# BRIX1-1 (Ribosome biogenesis protein BRX1 homolog 1) in Arabidopsis thaliana

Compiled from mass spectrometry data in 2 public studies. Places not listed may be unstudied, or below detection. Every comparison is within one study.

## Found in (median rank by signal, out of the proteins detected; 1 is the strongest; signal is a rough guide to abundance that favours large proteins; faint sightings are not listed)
* cell suspension culture	#2800 of 4800 (1 study)

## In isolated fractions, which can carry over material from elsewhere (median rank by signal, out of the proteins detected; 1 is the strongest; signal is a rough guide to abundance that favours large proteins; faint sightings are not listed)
* cell suspension culture, soluble fraction	#1800 of 6000 (1 study)

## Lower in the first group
* light-grown vs dark-grown [Arabidopsis thaliana cell suspension cultures]: 1.6x (n=4)